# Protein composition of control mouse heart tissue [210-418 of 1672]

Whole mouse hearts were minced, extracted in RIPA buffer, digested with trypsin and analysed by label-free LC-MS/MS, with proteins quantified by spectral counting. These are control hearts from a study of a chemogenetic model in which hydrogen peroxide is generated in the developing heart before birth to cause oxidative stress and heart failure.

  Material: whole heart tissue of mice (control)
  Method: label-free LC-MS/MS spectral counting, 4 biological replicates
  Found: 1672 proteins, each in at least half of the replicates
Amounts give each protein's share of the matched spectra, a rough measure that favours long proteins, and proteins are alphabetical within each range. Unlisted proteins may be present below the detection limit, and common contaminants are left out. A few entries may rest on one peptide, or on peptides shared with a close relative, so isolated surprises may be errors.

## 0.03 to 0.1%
A2m (Alpha-2-macroglobulin-P) [Q6GQT1]; Acadm (Medium-chain specific acyl-CoA dehydrogenase, mitochondrial) [P45952]; Acads (Short-chain specific acyl-CoA dehydrogenase, mitochondrial) [Q07417]; Acsl1 (Long-chain-fatty-acid--CoA ligase 1) [P41216]; Actbl2 (Beta-actin-like protein 2) [Q8BFZ3]; Actn1 (Alpha-actinin-1) [Q7TPR4]; Actn3 (Alpha-actinin-3) [O88990]; Actr3 (Actin-related protein 3) [Q99JY9]; Adss1 (Adenylosuccinate synthetase isozyme 1) [P28650]; Aifm1 (Apoptosis-inducing factor 1, mitochondrial) [Q9Z0X1]; Aldh2 (Aldehyde dehydrogenase, mitochondrial) [P47738]; Aldh5a1 (Succinate-semialdehyde dehydrogenase, mitochondrial) [Q8BWF0]; Ap1b1 (AP-1 complex subunit beta-1) [O35643]; Ap2b1 (AP-2 complex subunit beta) [Q9DBG3]; Apoa4 (Apolipoprotein A-IV) [P06728]; Apobec2 (C->U-editing enzyme APOBEC-2) [Q9WV35]; Arf4 (ADP-ribosylation factor 4) [P61750]; Arhgdia (Rho GDP-dissociation inhibitor 1) [Q99PT1]; Atic (Bifunctional purine biosynthesis protein ATIC) [Q9CWJ9]; Atp1a3 (Sodium/potassium-transporting ATPase subunit alpha-3) [Q6PIC6]; Atp5f1c (ATP synthase F(1) complex subunit gamma, mitochondrial) [Q91VR2]; Atp5pf (ATP synthase peripheral stalk subunit F6, mitochondrial) [P97450]; Atp6v1b2 (V-type proton ATPase subunit B, brain isoform) [P62814]; Bcam (Basal cell adhesion molecule) [Q9R069]; Blvrb (Flavin reductase (NADPH)) [Q923D2]; Bsg (Basigin) [P18572]; C3 (Complement C3) [P01027]; Calu (Calumenin) [O35887]; Cand2 (Cullin-associated NEDD8-dissociated protein 2) [Q6ZQ73].
Cap1 (Adenylyl cyclase-associated protein 1) [P40124]; Cap2 (Adenylyl cyclase-associated protein 2) [Q9CYT6]; Cast (Calpastatin) [P51125]; Cavin2 (Caveolae-associated protein 2) [Q63918]; Cct3 (T-complex protein 1 subunit gamma) [P80318]; Cct6a (T-complex protein 1 subunit zeta) [P80317]; Cct8 (T-complex protein 1 subunit theta) [P42932]; Cdh2 (Cadherin-2) [P15116]; Chchd2 (Coiled-coil-helix-coiled-coil-helix domain-containing protein 2) [Q9D1L0]; Clic1 (Chloride intracellular channel protein 1) [Q9Z1Q5]; Cluh (Clustered mitochondria protein homolog) [Q5SW19]; Cmpk1 (UMP-CMP kinase) [A0A0R4J093]; Col14a1 (Collagen alpha-1(XIV) chain) [Q80X19]; Copa (Coatomer subunit alpha) [Q8CIE6]; Copb1 (Coatomer subunit beta) [Q9JIF7]; Copg1 (Coatomer subunit gamma-1) [Q9QZE5]; Cox4i1 (Cytochrome c oxidase subunit 4 isoform 1, mitochondrial) [P19783]; Cpt1b (Carnitine O-palmitoyltransferase 1, muscle isoform) [Q924X2]; Crip2 (Cysteine-rich protein 2) [Q9DCT8]; Cse1l (Exportin-2) [Q9ERK4]; Csrp3 (Cysteine and glycine-rich protein 3) [P50462]; Ctnnb1 (Catenin beta-1) [Q02248]; Ctnnd1 (Catenin delta-1) [P30999]; Cyb5r3 (NADH-cytochrome b5 reductase 3) [Q9DCN2]; D1Pas1 (Putative ATP-dependent RNA helicase Pl10) [P16381]; Dctn1 (Dynactin subunit 1) [O08788]; Ddx1 (ATP-dependent RNA helicase DDX1) [Q91VR5]; Dlat (Dihydrolipoyllysine-residue acetyltransferase component of pyruvate dehydrogenase complex, mitochondrial) [Q8BMF4]; Dlst (Dihydrolipoyllysine-residue succinyltransferase component of 2-oxoglutarate dehydrogenase complex, mitochondrial) [Q9D2G2].
Dmd (Dystrophin) [P11531]; Dpp3 (Dipeptidyl peptidase 3) [Q99KK7]; Dstn (Destrin) [Q9R0P5]; Dync1i2 (Cytoplasmic dynein 1 intermediate chain 2) [O88487]; Dync1li1 (Cytoplasmic dynein 1 light intermediate chain 1) [Q8R1Q8]; Eef1g (Elongation factor 1-gamma) [Q9D8N0]; Ehd2 (EH domain-containing protein 2) [Q8BH64]; Ehd4 (EH domain-containing protein 4) [Q9EQP2]; Eif3a (Eukaryotic translation initiation factor 3 subunit A) [P23116]; Eif4g1 (Eukaryotic translation initiation factor 4 gamma 1) [Q6NZJ6]; Eprs1 (Bifunctional glutamate/proline--tRNA ligase) [Q8CGC7]; Ezr (Ezrin) [P26040]; Fabp3 (Fatty acid-binding protein, heart) [P11404]; Fermt2 (Fermitin family homolog 2) [Q8CIB5]; Fgb (Fibrinogen beta chain) [Q8K0E8]; Fgg (Fibrinogen gamma chain) [Q8VCM7]; Flnb (Filamin-B) [Q80X90]; Fxyd1 (Phospholemman) [Q9Z239]; G3bp1 (Ras GTPase-activating protein-binding protein 1) [P97855]; Gart (Trifunctional purine biosynthetic protein adenosine-3) [Q64737]; Gcn1 (Stalled ribosome sensor GCN1) [E9PVA8]; Gmps (GMP synthase [glutamine-hydrolyzing]) [Q3THK7]; Got1 (Aspartate aminotransferase, cytoplasmic) [P05201]; Got2 (Aspartate aminotransferase, mitochondrial) [P05202]; Gyg1 (Glycogenin-1) [Q9R062]; Gys1 (Glycogen [starch] synthase, muscle) [Q9Z1E4]; H1-2 (Histone H1.2) [P15864]; Hadh (Hydroxyacyl-coenzyme A dehydrogenase, mitochondrial) [Q61425]; Hadhb (Trifunctional enzyme subunit beta, mitochondrial) [Q99JY0].
Hibadh (3-hydroxyisobutyrate dehydrogenase, mitochondrial) [Q99L13]; Hk1 (Hexokinase-1) [P17710]; Hmgb3 (High mobility group protein B3) [O54879]; Hnrnpa2b1 (Heterogeneous nuclear ribonucleoproteins A2/B1) [O88569]; Hnrnpl (Heterogeneous nuclear ribonucleoprotein L) [Q8R081]; Hrc (Histidine-rich calcium-binding protein) [G5E8J6]; Hsd17b10 (3-hydroxyacyl-CoA dehydrogenase type-2) [O08756]; Huwe1 (E3 ubiquitin-protein ligase HUWE1) [Q7TMY8]; Hyou1 (Hypoxia up-regulated protein 1) [Q9JKR6]; Iars2 (Isoleucine--tRNA ligase, mitochondrial) [Q8BIJ6]; Iqgap1 (Ras GTPase-activating-like protein IQGAP1) [Q9JKF1]; Kif5b (Kinesin-1 heavy chain) [Q61768]; Kpna2 (Importin subunit alpha-1) [P52293]; Kpnb1 (Importin subunit beta-1) [P70168]; Ktn1 (Kinectin) [Q61595]; Lama4 (Laminin subunit alpha-4) [P97927]; Lamb1 (Laminin subunit beta-1) [P02469]; Letm1 (Mitochondrial proton/calcium exchanger protein) [Q9Z2I0]; Lmna (Prelamin-A/C) [P48678]; Lonp1 (Lon protease homolog, mitochondrial) [Q8CGK3]; Map1b (Microtubule-associated protein 1B) [P14873]; Matr3 (Matrin-3) [Q8K310]; Msn (Moesin) [P26041]; Mtnd5 (NADH-ubiquinone oxidoreductase chain 5) [P03921]; Myadm (Myeloid-associated differentiation marker) [O35682]; Mybbp1a (Myb-binding protein 1A) [Q7TPV4]; Myl6 (Myosin light polypeptide 6) [Q60605]; Myoz2 (Myozenin-2) [Q9JJW5]; Nap1l4 (Nucleosome assembly protein 1-like 4) [Q78ZA7].
Ndrg2 (Protein NDRG2) [Q9QYG0]; Ndufa13 (NADH dehydrogenase [ubiquinone] 1 alpha subcomplex subunit 13) [Q9ERS2]; Ndufa9 (NADH dehydrogenase [ubiquinone] 1 alpha subcomplex subunit 9, mitochondrial) [Q9DC69]; Ndufb10 (NADH dehydrogenase [ubiquinone] 1 beta subcomplex subunit 10) [Q9DCS9]; Ndufs2 (NADH dehydrogenase [ubiquinone] iron-sulfur protein 2, mitochondrial) [Q91WD5]; Ndufv1 (NADH dehydrogenase [ubiquinone] flavoprotein 1, mitochondrial) [Q91YT0]; Ndufv2 (NADH dehydrogenase [ubiquinone] flavoprotein 2, mitochondrial) [Q9D6J6]; Nebl (Nebulette) [Q0II04]; Nedd4 (HECT-type E3 ubiquitin transferase) [A0A571BDN7]; Npepps (Puromycin-sensitive aminopeptidase) [Q11011]; Npm1 (Nucleophosmin) [Q61937]; Nsfl1c (NSFL1 cofactor p47) [Q9CZ44]; Numa1 (Nuclear mitotic apparatus protein 1) [E9Q7G0]; Oat (Ornithine aminotransferase, mitochondrial) [P29758]; Obscn (Obscurin) [A2AAJ9]; Oxct1 (Succinyl-CoA:3-ketoacid coenzyme A transferase 1, mitochondrial) [Q9D0K2]; Pabpc1 (Polyadenylate-binding protein 1) [P29341]; Pcbp1 (Poly(rC)-binding protein 1) [P60335]; Pccb (Propionyl-CoA carboxylase beta chain, mitochondrial) [Q99MN9]; Pdia4 (Protein disulfide-isomerase A4) [P08003]; Pdlim3 (PDZ and LIM domain protein 3) [O70209]; Pebp1 (Phosphatidylethanolamine-binding protein 1) [P70296]; Pfkl (ATP-dependent 6-phosphofructokinase, liver type) [P12382]; Pfkp (ATP-dependent 6-phosphofructokinase, platelet type) [Q9WUA3]; Pgm5 (Phosphoglucomutase-like protein 5) [Q8BZF8]; Picalm (Phosphatidylinositol-binding clathrin assembly protein) [Q7M6Y3]; Pkp2 (Plakophilin-2) [Q9CQ73]; Plin3 (Perilipin-3) [Q9DBG5]; Postn (Periostin) [Q62009].
Ppp1ca (Serine/threonine-protein phosphatase PP1-alpha catalytic subunit) [P62137]; Ppp2r1a (Serine/threonine-protein phosphatase 2A 65 kDa regulatory subunit A alpha isoform) [Q76MZ3]; Prdx5 (Peroxiredoxin-5, mitochondrial) [P99029]; Prdx6 (Peroxiredoxin-6) [O08709]; Prkar1a (cAMP-dependent protein kinase type I-alpha regulatory subunit) [Q9DBC7]; Psmc1 (26S proteasome regulatory subunit 4) [P62192]; Psmc2 (26S proteasome regulatory subunit 7) [P46471]; Psmc5 (26S proteasome regulatory subunit 8) [P62196]; Psmd1 (26S proteasome non-ATPase regulatory subunit 1) [Q3TXS7]; Psmd12 (26S proteasome non-ATPase regulatory subunit 12) [Q9D8W5]; Psme1 (Proteasome activator complex subunit 1) [P97371]; Ptbp1 (Polypyrimidine tract-binding protein 1) [P17225]; Purb (Transcriptional regulator protein Pur-beta) [O35295]; Pygl (Glycogen phosphorylase, liver form) [Q9ET01]; Pzp (Pregnancy zone protein) [Q61838]; Qdpr (Dihydropteridine reductase) [Q8BVI4]; Rdx (Radixin) [P26043]; Rpl4 (Large ribosomal subunit protein uL4) [Q9D8E6]; Rpl6 (Large ribosomal subunit protein eL6) [P47911]; Rplp0 (Large ribosomal subunit protein uL10) [P14869]; Rpn1 (Dolichyl-diphosphooligosaccharide--protein glycosyltransferase subunit 1) [Q91YQ5]; Rpn2 (Dolichyl-diphosphooligosaccharide--protein glycosyltransferase subunit 2) [Q9DBG6]; Rps10 (Small ribosomal subunit protein eS10) [P63325]; Rps17 (Small ribosomal subunit protein eS17) [P63276]; Rps20 (Small ribosomal subunit protein uS10) [P60867]; Rps4x (Small ribosomal subunit protein eS4) [P62702]; Rps7 (Small ribosomal subunit protein eS7) [P62082]; Rps8 (Small ribosomal subunit protein eS8) [P62242]; Rrbp1 (Ribosome-binding protein 1) [Q99PL5].
Rsu1 (Ras suppressor protein 1) [Q01730]; S100a1 (Protein S100-A1) [P56565]; Septin11 (Septin-11) [Q8C1B7]; Septin2 (Septin-2) [P42208]; Septin7 (Septin-7) [O55131]; Sf3b1 (Splicing factor 3B subunit 1) [Q99NB9]; Sfn (14-3-3 protein sigma) [O70456]; Sfpq (Splicing factor, proline- and glutamine-rich) [Q8VIJ6]; Slc16a1 (Monocarboxylate transporter 1) [P53986]; Slc8a1 (Sodium/calcium exchanger 1) [G3X9J1]; Snap91 (Clathrin coat assembly protein AP180) [Q61548]; Snd1 (Staphylococcal nuclease domain-containing protein 1) [Q78PY7]; Sorbs2 (Sorbin and SH3 domain-containing protein 2) [Q3UTJ2]; Suclg2 (Succinate--CoA ligase [GDP-forming] subunit beta, mitochondrial) [Q9Z2I8]; Syncrip (Heterogeneous nuclear ribonucleoprotein Q) [Q7TMK9]; Tagln2 (Transgelin-2) [Q9WVA4]; Tf (Serotransferrin) [Q921I1]; Tgm2 (Protein-glutamine gamma-glutamyltransferase 2) [P21981]; Tkt (Transketolase) [P40142]; Tmod1 (Tropomodulin-1) [P49813]; Tmpo (Lamina-associated polypeptide 2, isoforms beta/delta/epsilon/gamma) [Q61029]; Tomm22 (Mitochondrial import receptor subunit TOM22 homolog) [Q9CPQ3]; Trap1 (Heat shock protein 75 kDa, mitochondrial) [Q9CQN1]; Trim28 (Transcription intermediary factor 1-beta) [Q62318]; Tubb1 (Tubulin beta-1 chain) [A2AQ07]; Tubb2a (Tubulin beta-2A chain) [Q7TMM9]; U2af2 (Splicing factor U2AF 65 kDa subunit) [P26369]; Uba2 (SUMO-activating enzyme subunit 2) [Q9Z1F9]; Ubap2l (Ubiquitin-associated protein 2-like) [Q80X50].
Unc45b (Protein unc-45 homolog B) [Q8CGY6]; Uqcrb (Cytochrome b-c1 complex subunit 7) [Q9D855]; Usp5 (Ubiquitin carboxyl-terminal hydrolase 5) [P56399]; Utrn (Utrophin) [E9Q6R7]; Vdac2 (Non-selective voltage-gated ion channel VDAC2) [Q60930]; Xpo1 (Exportin-1) [Q6P5F9].